== Hordeum vulgare A0A287WP26 – Uncharacterized protein ==

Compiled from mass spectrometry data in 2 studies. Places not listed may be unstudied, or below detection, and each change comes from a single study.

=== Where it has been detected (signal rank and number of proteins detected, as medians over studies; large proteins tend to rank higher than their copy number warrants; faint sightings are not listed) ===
root | no. 610 of 1900 (1 study)
shoot | no. 630 of 1800 (1 study)
root tip | no. 1900 of 3900 (1 study)